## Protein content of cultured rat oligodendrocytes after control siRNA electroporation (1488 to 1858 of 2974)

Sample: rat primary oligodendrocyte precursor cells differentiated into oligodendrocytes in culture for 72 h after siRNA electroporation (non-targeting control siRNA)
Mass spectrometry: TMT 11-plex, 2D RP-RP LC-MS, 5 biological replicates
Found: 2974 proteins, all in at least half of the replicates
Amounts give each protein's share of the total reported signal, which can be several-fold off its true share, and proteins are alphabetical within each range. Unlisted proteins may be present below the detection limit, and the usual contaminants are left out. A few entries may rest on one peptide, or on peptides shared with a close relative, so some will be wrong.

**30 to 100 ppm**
gene	accession	protein name
Aak1	P0C1X8	AP2-associated protein kinase 1
Abcb7	Q704E8	Iron-sulfur clusters transporter ABCB7, mitochondrial
Abhd16a	Q6MG55	Phosphatidylserine lipase ABHD16A
Ablim2	Q6KC51	Actin-binding LIM protein 2
Acot1	O88267	Acyl-coenzyme A thioesterase 1
Acot2	O55171	Acyl-coenzyme A thioesterase 2, mitochondrial
Acsbg1	Q924N5	Long-chain-fatty-acid--CoA ligase ACSBG1
Acsl5	O88813	Long-chain-fatty-acid--CoA ligase 5
Acsl6	P33124	Long-chain-fatty-acid--CoA ligase 6
Actn1	Q9Z1P2	Alpha-actinin-1
Adam10	Q10743	Disintegrin and metalloproteinase domain-containing protein 10
Adar	P55266	Double-stranded RNA-specific adenosine deaminase
Adi1	Q562C9	Acireductone dioxygenase
Adnp	Q9JKL8	Activity-dependent neuroprotector homeobox protein
Afap1	Q8VH46	Actin filament-associated protein 1
Ak1	P39069	Adenylate kinase isoenzyme 1
Akr7a2	Q8CG45	Aflatoxin B1 aldehyde reductase member 2
Aktip	Q5FVH4	AKT-interacting protein
Alcam	O35112	CD166 antigen
Amacr	P70473	Alpha-methylacyl-CoA racemase
Anapc5	A1L1K3	Anaphase-promoting complex subunit 5
Ankrd46	Q76K24	Ankyrin repeat domain-containing protein 46
Apba2	O35431	Amyloid-beta A4 precursor protein-binding family A member 2
Apbb1	P46933	Amyloid beta precursor protein binding family B member 1
Appl2	B4F779	DCC-interacting protein 13-beta
Arfgef2	Q7TSU1	Brefeldin A-inhibited guanine nucleotide-exchange protein 2
Arhgap17	Q99N37	Rho GTPase-activating protein 17
Arhgef1	Q9Z1I6	Rho guanine nucleotide exchange factor 1
Ascc3	F1LPQ2	Activating signal cointegrator 1 complex subunit 3
Atp2c1	Q64566	Calcium-transporting ATPase type 2C member 1
Atp6ap1	O54715	V-type proton ATPase subunit S1
Atp6v0c	P63081	V-type proton ATPase 16 kDa proteolipid subunit c
Atp7a	P70705	Copper-transporting ATPase 1
Babam2	Q6P7Q1	BRISC and BRCA1-A complex member 2
Bace1	P56819	Beta-secretase 1
Bag5	Q5QJC9	BAG family molecular chaperone regulator 5
Bckdhb	P35738	2-oxoisovalerate dehydrogenase subunit beta, mitochondrial
Bop1	Q562C2	Ribosome biogenesis protein BOP1
Brd2	Q6MGA9	Bromodomain-containing protein 2
Brix1	Q4QQT6	Ribosome biogenesis protein BRX1 homolog
Cabin1	O88480	Calcineurin-binding protein cabin-1
Camsap1	D3Z8E6	Calmodulin-regulated spectrin-associated protein 1
Ccdc50	Q810U0	Coiled-coil domain-containing protein 50
Ccdc91	Q6AY97	Coiled-coil domain-containing protein 91
Cd47	P97829	Leukocyte surface antigen CD47
Cdh2	Q9Z1Y3	Cadherin-2
Cdh6	P55280	Cadherin-6
Cdk11b	P46892	Cyclin-dependent kinase 11B
Cdk12	Q3MJK5	Cyclin-dependent kinase 12
Cdk2	Q63699	Cyclin-dependent kinase 2
Cdk5	Q03114	Cyclin-dependent kinase 5
Cdk5rap3	Q9JLH7	CDK5 regulatory subunit-associated protein 3
Cfap418	Q6AY71	Cilia- and flagella-associated protein 418
Chd8	Q9JIX5	Chromodomain-helicase-DNA-binding protein 8
Chdh	Q6UPE0	Choline dehydrogenase, mitochondrial
Chmp3	Q8CGS4	Charged multivesicular body protein 3
Chmp4c	Q569C1	Charged multivesicular body protein 4c
Chmp5	Q4QQV8	Charged multivesicular body protein 5
Ciapin1	Q5XID1	Anamorsin
Cirbp	P60825	Cold-inducible RNA-binding protein
Clcc1	Q9WU61	Chloride channel CLIC-like protein 1
Clcn4	P51794	H(+)/Cl(-) exchange transporter 4
Clns1a	Q04753	Methylosome subunit pICln
Clpb	Q9WTT2	Mitochondrial disaggregase
Cnbp	P62634	CCHC-type zinc finger nucleic acid binding protein
Cnksr3	Q5SGD7	Connector enhancer of kinase suppressor of ras 3
Cnot10	Q5XIA4	CCR4-NOT transcription complex subunit 10
Cnrip1	Q5M7A7	CB1 cannabinoid receptor-interacting protein 1
Cntf	P20294	Ciliary neurotrophic factor
Cog7	Q3T1G7	Conserved oligomeric Golgi complex subunit 7
Commd3	Q6P9U3	COMM domain-containing protein 3
Cpne1	D4A1R8	Copine-1
Cps1	P07756	Carbamoyl-phosphate synthase [ammonia], mitochondrial
Creb1	P15337	Cyclic AMP-responsive element-binding protein 1
Creld1	Q4V7F2	Protein disulfide isomerase Creld1
Crnkl1	P63155	Crooked neck-like protein 1
Ctcf	Q9R1D1	Transcriptional repressor CTCF
Custos	Q5I034	Protein CUSTOS
Cwc15	Q5BJP2	Spliceosome-associated protein CWC15 homolog
Czib	Q498R7	CXXC motif containing zinc binding protein
D2hgdh	P84850	D-2-hydroxyglutarate dehydrogenase, mitochondrial
Dcaf8	Q5U2M6	DDB1- and CUL4-associated factor 8
Desi1	Q4KM30	Desumoylating isopeptidase 1
Dhodh	Q63707	Dihydroorotate dehydrogenase (quinone), mitochondrial
Dnph1	O35820	5-hydroxymethyl-dUMP N-hydrolase
Dock9	Q63603	Dedicator of cytokinesis protein 9
Dpy30	Q8K3E7	Protein dpy-30 homolog
Dyrk1a	Q63470	Dual specificity tyrosine-phosphorylation-regulated kinase 1A
Eci2	Q5XIC0	Enoyl-CoA delta isomerase 2
Eif2b4	Q63186	Translation initiation factor eIF2B subunit delta
Eif2b5	Q64350	Translation initiation factor eIF2B subunit epsilon
Eipr1	Q5PPK9	EARP and GARP complex-interacting protein 1
Elac2	Q8CGS5	Zinc phosphodiesterase ELAC protein 2
Eloa	Q63187	Elongin-A
Emb	O88775	Embigin
Emc10	Q6AYH6	ER membrane protein complex subunit 10
Eml2	Q6P6T4	Echinoderm microtubule-associated protein-like 2
Enpp5	P84039	Ectonucleotide pyrophosphatase/phosphodiesterase family member 5
Ensa	P60841	Alpha-endosulfine
Entpd5	Q6P6S9	Ectonucleoside triphosphate diphosphohydrolase 5
Epb41l1	Q9WTP0	Band 4.1-like protein 1
Ephb1	P09759	Ephrin type-B receptor 1
Epn1	O88339	Epsin-1
Exoc2	O54921	Exocyst complex component 2
Faf1	Q924K2	FAS-associated factor 1
Faim	Q8R5H8	Fas apoptotic inhibitory molecule 1
Fam118b	Q4QQT2	Protein FAM118B
Fam136a	B0BN94	Protein FAM136A
Fam162a	Q4QQV3	Protein FAM162A
Fam3c	Q810F4	Protein FAM3C
Farp1	F1LYQ8	FERM, ARHGEF and pleckstrin domain-containing protein 1
Fntb	Q02293	Protein farnesyltransferase subunit beta
Fto	Q2A121	Alpha-ketoglutarate-dependent dioxygenase FTO
Gaa	Q6P7A9	Lysosomal alpha-glucosidase
Gadd45gip1	Q5XJW2	Large ribosomal subunit protein mL64
Gar1	Q6AYA1	H/ACA ribonucleoprotein complex subunit 1
Gclm	P48508	Glutamate--cysteine ligase regulatory subunit
Gga3	A0A0G2JV04	ADP-ribosylation factor-binding protein GGA3
Ggt7	Q99MZ4	Glutathione hydrolase 7
Gjc2	Q80XF7	Gap junction gamma-2 protein
Gnai1	P10824	Guanine nucleotide-binding protein G(i) subunit alpha-1
Gnb4	O35353	Guanine nucleotide-binding protein subunit beta-4
Gosr1	Q62931	Golgi SNAP receptor complex member 1
Gria2	P19491	Glutamate receptor 2
Grid1	Q62640	Glutamate receptor ionotropic, delta-1
Gstz1	P57113	Maleylacetoacetate isomerase
Gtf2b	P62916	Transcription initiation factor IIB
Gtf2f2	Q01750	General transcription factor IIF subunit 2
Gtf3c1	Q63505	General transcription factor 3C polypeptide 1
Gys1	A2RRU1	Glycogen [starch] synthase, muscle
H3-3b	P84245	Histone H3.3
Herc4	Q5PQN1	Probable E3 ubiquitin-protein ligase HERC4
Hibadh	P29266	3-hydroxyisobutyrate dehydrogenase, mitochondrial
Hibch	Q5XIE6	3-hydroxyisobutyryl-CoA hydrolase, mitochondrial
Hmgcr	P51639	3-hydroxy-3-methylglutaryl-coenzyme A reductase
Hmgn2	P18437	Non-histone chromosomal protein HMG-17
Hprt1	P27605	Hypoxanthine-guanine phosphoribosyltransferase
Hsd17b7	Q62904	3-keto-steroid reductase/17-beta-hydroxysteroid dehydrogenase 7
Hsdl1	Q4V8B7	Inactive hydroxysteroid dehydrogenase-like protein 1
Hspa14	Q6AYB4	Heat shock 70 kDa protein 14
Ier3ip1	P85007	Immediate early response 3-interacting protein 1
Igbp1	O08836	Immunoglobulin-binding protein 1
Il6st	P40190	Interleukin-6 receptor subunit beta
Impact	Q5GFD9	Protein IMPACT
Ip6k1	Q9ESM0	Inositol hexakisphosphate kinase 1
Isoc1	Q6I7R3	Isochorismatase domain-containing protein 1
Isy1	Q6AYB3	Pre-mRNA-splicing factor ISY1 homolog
Kcnj10	P49655	ATP-sensitive inward rectifier potassium channel 10
Khdrbs3	Q9JLP1	KH domain-containing, RNA-binding, signal transduction-associated protein 3
Kidins220	Q9EQG6	Kinase D-interacting substrate of 220 kDa
Kif1b	O88658	Kinesin-like protein KIF1B
Klc4	Q5PQM2	Kinesin light chain 4
Kras	P08644	GTPase KRas
Lactb2	Q561R9	Endoribonuclease LACTB2
Lamtor1	Q6P791	Ragulator complex protein LAMTOR1
Ldah	Q5HZX7	Lipid droplet-associated hydrolase
Leo1	Q641X2	RNA polymerase-associated protein LEO1
Lgmn	Q9R0J8	Legumain
Lnpep	P97629	Leucyl-cystinyl aminopeptidase
Lonp2	Q3MIB4	Lon protease homolog 2, peroxisomal
Lpcat1	Q1HAQ0	Lysophosphatidylcholine acyltransferase 1
Lpcat3	Q5FVN0	Lysophospholipid acyltransferase 5
Lrrn1	Q32Q07	Leucine-rich repeat neuronal protein 1
Lrrtm2	D4A7P2	Leucine-rich repeat transmembrane neuronal protein 2
Lypla1	P70470	Acyl-protein thioesterase 1
Maip1	Q6AY04	m-AAA protease-interacting protein 1, mitochondrial
Man1b1	B2GUY0	Endoplasmic reticulum mannosyl-oligosaccharide 1,2-alpha-mannosidase
Man2a1	P28494	Alpha-mannosidase 2
Mapk14	P70618	Mitogen-activated protein kinase 14
Mapre3	Q5XIT1	Microtubule-associated protein RP/EB family member 3
Mark2	O08679	Serine/threonine-protein kinase MARK2
Mark3	Q8VHF0	MAP/microtubule affinity-regulating kinase 3
Mboat2	Q3T1J2	Membrane-bound glycerophospholipid O-acyltransferase 2
Mccc1	Q5I0C3	Methylcrotonoyl-CoA carboxylase subunit alpha, mitochondrial
Mff	Q4KM98	Mitochondrial fission factor
Mfge8	P70490	Lactadherin
Mfn1	Q8R4Z9	Mitofusin-1
Mif	P30904	Macrophage migration inhibitory factor
Mob4	Q9QYW3	MOB-like protein phocein
Mogs	O88941	Mannosyl-oligosaccharide glucosidase
Mri1	Q5HZE4	Methylthioribose-1-phosphate isomerase
Mrpl16	Q5M818	Large ribosomal subunit protein uL16m
Mrpl3	P18665	Large ribosomal subunit protein uL3m
Mrpl37	Q6AXT0	Large ribosomal subunit protein mL37
Mrpl41	Q5BJX1	Large ribosomal subunit protein mL41
Mrpl46	Q5RK00	Large ribosomal subunit protein mL46
Mrpl9	Q641X9	Large ribosomal subunit protein bL9m
Mrps25	Q4QR80	Small ribosomal subunit protein mS25
Mrps7	Q5I0K8	Small ribosomal subunit protein uS7m
Msh2	P54275	DNA mismatch repair protein Msh2
Mt-nd4	P05508	NADH-ubiquinone oxidoreductase chain 4
Myl12b	P18666	Myosin regulatory light chain 12B
Naa11	Q4V8K3	N-alpha-acetyltransferase 11
Nacc1	O35260	Nucleus accumbens-associated protein 1
Ncald	Q5PQN0	Neurocalcin-delta
Ncbp2	B1WC40	Nuclear cap-binding protein subunit 2
Ncdn	O35095	Neurochondrin
Nceh1	B2GV54	Neutral cholesterol ester hydrolase 1
Ndufaf7	Q5XI79	Protein arginine methyltransferase NDUFAF7, mitochondrial
Ndufs6	P52504	NADH dehydrogenase [ubiquinone] iron-sulfur protein 6, mitochondrial
Ndufv2	P19234	NADH dehydrogenase [ubiquinone] flavoprotein 2, mitochondrial
Necap1	P69682	Adaptin ear-binding coat-associated protein 1
Nenf	Q6IUR5	Neudesin
Nherf1	Q9JJ19	Na(+)/H(+) exchange regulatory cofactor NHE-RF1
Nit1	Q7TQ94	Deaminated glutathione amidase
Nlgn3	Q62889	Neuroligin-3
Nop16	Q1RP77	Nucleolar protein 16
Ntn1	Q924Z9	Netrin-1
Nucb2	Q9JI85	Nucleobindin-2
Nudt19	Q6AYD9	Acyl-coenzyme A diphosphatase NUDT19
Nudt2	Q6PEC0	Bis(5'-nucleosyl)-tetraphosphatase [asymmetrical]
Nudt3	Q566C7	Diphosphoinositol polyphosphate phosphohydrolase 1
Nudt4	Q99MY2	Diphosphoinositol polyphosphate phosphohydrolase 2
Nudt9	Q5XIG0	ADP-ribose pyrophosphatase, mitochondrial
Nup107	P52590	Nuclear pore complex protein Nup107
Nup54	P70582	Nuclear pore complex protein Nup54
Nup88	O08658	Nuclear pore complex protein Nup88
Olig1	Q9WUQ3	Oligodendrocyte transcription factor 1
Osgep	Q9WVS2	tRNA N6-adenosine threonylcarbamoyltransferase
Pacs1	O88588	Phosphofurin acidic cluster sorting protein 1
Pafah1b3	O35263	Platelet-activating factor acetylhydrolase IB subunit alpha1
Pak1	P35465	Serine/threonine-protein kinase PAK 1
Pak5	D4A280	Serine/threonine-protein kinase PAK 5
Palm	Q920Q0	Paralemmin-1
Pde12	Q6AXQ5	2',5'-phosphodiesterase 12
Pdgfa	P28576	Platelet-derived growth factor subunit A
Pdgfra	P20786	Platelet-derived growth factor receptor alpha
Pdlim5	Q62920	PDZ and LIM domain protein 5
Pdxk	O35331	Pyridoxal kinase
Pelp1	Q56B11	Proline-, glutamic acid- and leucine-rich protein 1
Pex3	Q9JJK4	Peroxisomal biogenesis factor 3
Pggt1b	P53610	Geranylgeranyl transferase type-1 subunit beta
Phf5a	P83871	PHD finger-like domain-containing protein 5A
Phlpp1	Q9WTR8	PH domain leucine-rich repeat protein phosphatase 1
Pik3c3	O88763	Phosphatidylinositol 3-kinase catalytic subunit type 3
Pik3ca	A0A0G2K344	Phosphatidylinositol 4,5-bisphosphate 3-kinase catalytic subunit alpha isoform
Pla2g6	P97570	85/88 kDa calcium-independent phospholipase A2
Plcd1	P10688	1-phosphatidylinositol 4,5-bisphosphate phosphodiesterase delta-1
Pld3	Q5FVH2	5'-3' exonuclease PLD3
Pnpo	O88794	Pyridoxine-5'-phosphate oxidase
Polb	P06766	DNA polymerase beta
Polr2e	B0BNE2	DNA-directed RNA polymerases I, II, and III subunit RPABC1
Polr2f	O88828	DNA-directed RNA polymerases I, II, and III subunit RPABC2
Pom121	P52591	Nuclear envelope pore membrane protein POM 121
Pou3f3	Q63262	POU domain, class 3, transcription factor 3
Ppm1f	Q9WVR7	Protein phosphatase 1F
Ppp1cb	P62142	Serine/threonine-protein phosphatase PP1-beta catalytic subunit
Ppp2ca	P63331	Serine/threonine-protein phosphatase 2A catalytic subunit alpha isoform
Ppp4r1	Q8VI02	Serine/threonine-protein phosphatase 4 regulatory subunit 1
Prkaa1	P54645	5'-AMP-activated protein kinase catalytic subunit alpha-1
Prxl2a	Q6AXX6	Peroxiredoxin-like 2A
Psmf1	Q5XIU5	Proteasome inhibitor PI31 subunit
Ptdss2	B2GV22	Phosphatidylserine synthase 2
Ptn	P63090	Pleiotrophin
Ptpn9	Q641Z2	Tyrosine-protein phosphatase non-receptor type 9
Ptprz1	Q62656	Receptor-type tyrosine-protein phosphatase zeta
Pum3	Q562C7	Pumilio homolog 3
Pycr3	Q5PQJ6	Pyrroline-5-carboxylate reductase 3
Q5U2Q3	Q5U2Q3	Ester hydrolase C11orf54 homolog
Rab34	Q5U1Y1	Ras-related protein Rab-34
Rab9a	Q99P75	Ras-related protein Rab-9A
Rae1	Q3SWS8	mRNA export factor
Ralb	P36860	Ras-related protein Ral-B
Ralgapa1	O55007	Ral GTPase-activating protein subunit alpha-1
Rasa1	P50904	Ras GTPase-activating protein 1
Raver1	Q5XI28	Ribonucleoprotein PTB-binding 1
Rbbp9	O88350	Serine hydrolase RBBP9
Rbm10	P70501	RNA-binding protein 10
Rbm22	Q4V7D7	Pre-mRNA-splicing factor RBM22
Rbm5	B2GV05	RNA-binding protein 5
Rcn2	Q62703	Reticulocalbin-2
Rcn3	I6L9G5	Reticulocalbin-3
Renbp	P51607	N-acylglucosamine 2-epimerase
Rer1	Q498C8	Protein RER1
Rhot2	Q7TSA0	Mitochondrial Rho GTPase 2
Rims2	Q9JIS1	Regulating synaptic membrane exocytosis protein 2
Rmdn1	Q4G069	Regulator of microtubule dynamics protein 1
Rnf181	Q6AXU4	E3 ubiquitin-protein ligase RNF181
Rnf40	Q8CJB9	E3 ubiquitin-protein ligase BRE1B
Rnps1	Q6AYK1	RNA-binding protein with serine-rich domain 1
Rpap3	Q68FQ7	RNA polymerase II-associated protein 3
Rpl37	P61928	Large ribosomal subunit protein eL37
Rps27a	P62982	Ubiquitin-ribosomal protein eS31 fusion protein
Rps27l	P24051	Small ribosomal subunit protein eS27-like
Rtkn	Q6V7V2	Rhotekin
Sart1	Q5XIW8	U4/U6.U5 tri-snRNP-associated protein 1
Sbno1	Q5BJL5	Protein strawberry notch homolog 1
Scoc	Q5RJZ6	Short coiled-coil protein
Scpep1	Q920A6	Retinoid-inducible serine carboxypeptidase
Sdcbp	Q9JI92	Syntenin-1
Sdf4	Q91ZS3	45 kDa calcium-binding protein
Sec14l2	Q99MS0	SEC14-like protein 2
Selenos	Q8VHV8	Selenoprotein S
Selenot	Q1H5H1	Thioredoxin reductase-like selenoprotein T
Selenow	P63301	Selenoprotein W
Septin10	Q5PQK1	Septin-10
Serinc5	Q63175	Serine incorporator 5
Serpinh1	P29457	Serpin H1
Sfr1	Q6TXG9	Swi5-dependent recombination DNA repair protein 1 homolog
Sfxn1	Q63965	Sideroflexin-1
Sgk2	Q8R4U9	Serine/threonine-protein kinase Sgk2
Sigmar1	Q9R0C9	Sigma non-opioid intracellular receptor 1
Slc12a7	Q5RK27	Solute carrier family 12 member 7
Slc16a1	P53987	Monocarboxylate transporter 1
Slc1a3	P24942	Excitatory amino acid transporter 1
Slc22a17	Q9P290	Solute carrier family 22 member 17
Slc25a18	Q505J6	Mitochondrial glutamate carrier 2
Slc27a1	P97849	Long-chain fatty acid transport protein 1
Slc44a2	B4F795	Choline transporter-like protein 2
Slk	O08815	STE20-like serine/threonine-protein kinase
Slmap	P0C219	Sarcolemmal membrane-associated protein
Smad1	P97588	Mothers against decapentaplegic homolog 1
Snap91	Q05140	Clathrin coat assembly protein AP180
Snx17	Q6AYS6	Sorting nexin-17
Sort1	O54861	Sortilin
Spg7	Q7TT47	Mitochondrial inner membrane m-AAA protease component paraplegin
Sptlc1	D4A2H2	Serine palmitoyltransferase 1
Src	Q9WUD9	Proto-oncogene tyrosine-protein kinase Src
Stim1	P84903	Stromal interaction molecule 1
Stk3	O54748	Serine/threonine-protein kinase 3
Strn3	P58405	Striatin-3
Stx7	O70257	Syntaxin-7
Stx8	Q9Z2Q7	Syntaxin-8
Supv3l1	Q5EBA1	ATP-dependent RNA helicase SUPV3L1, mitochondrial
Sv2a	Q02563	Synaptic vesicle glycoprotein 2A
Tagln2	Q5XFX0	Transgelin-2
Tars2	Q68FW7	Threonine--tRNA ligase, mitochondrial
Tfip11	Q5U2Y6	Tuftelin-interacting protein 11
Timm23	O35093	Mitochondrial import inner membrane translocase subunit Tim23
Timm8b	P62078	Mitochondrial import inner membrane translocase subunit Tim8 B
Tiprl	A2VCX1	TIP41-like protein
Tkfc	Q4KLZ6	Triokinase/FMN cyclase
Tmbim6	P55062	Bax inhibitor 1
Tmco1	Q5I0H4	Calcium load-activated calcium channel
Tmed2	Q63524	Transmembrane emp24 domain-containing protein 2
Tmed5	Q6AXN3	Transmembrane emp24 domain-containing protein 5
Tmem30a	Q6AY41	Cell cycle control protein 50A
Tmem43	Q5XIP9	Transmembrane protein 43
Tollip	A2RUW1	Toll-interacting protein
Tomm22	Q75Q41	Mitochondrial import receptor subunit TOM22 homolog
Tox4	Q99PM1	TOX high mobility group box family member 4
Tra2b	P62997	Transformer-2 protein homolog beta
Traf6	B5DF45	TNF receptor-associated factor 6
Trim3	O70277	Tripartite motif-containing protein 3
Trip13	Q5XHZ9	Pachytene checkpoint protein 2 homolog
Tsc22d1	P62501	TSC22 domain family protein 1
Ttc5	Q5BK48	Tetratricopeptide repeat protein 5
Ttyh1	P0C5X8	Protein tweety homolog 1
Txndc15	Q5BJT4	Thioredoxin domain-containing protein 15
Txndc9	Q8K581	Thioredoxin domain-containing protein 9
Uba5	Q5M7A4	Ubiquitin-like modifier-activating enzyme 5
Ufm1	Q5BJP3	Ubiquitin-fold modifier 1
Usp10	Q3KR59	Ubiquitin carboxyl-terminal hydrolase 10
Vldlr	P98166	Very low-density lipoprotein receptor
Vmp1	Q91ZQ0	Vacuole membrane protein 1
Vps33b	Q63616	Vacuolar protein sorting-associated protein 33B
Vps50	F1LSG8	Syndetin
Vps52	O55166	Vacuolar protein sorting-associated protein 52 homolog
Vwa5a	Q75WE7	von Willebrand factor A domain-containing protein 5A
Wdr12	P61480	Ribosome biogenesis protein WDR12
Wdr5	Q498M4	WD repeat-containing protein 5
Wdr6	Q5XFW6	tRNA (34-2'-O)-methyltransferase regulator WDR6
Wdr7	Q9ERH3	WD repeat-containing protein 7
Wscd1	Q505J3	Sialate:O-sulfotransferase 1
Xab2	Q99PK0	Pre-mRNA-splicing factor SYF1
Xpnpep3	B5DEQ3	Xaa-Pro aminopeptidase 3
Xrcc1	Q9ESZ0	DNA repair protein XRCC1
Yes1	F1LM93	Tyrosine-protein kinase Yes
Zeb1	Q62947	Zinc finger E-box-binding homeobox 1
Zng1	Q99MB4	Zinc-regulated GTPase metalloprotein activator 1
Zranb2	O35986	Zinc finger Ran-binding domain-containing protein 2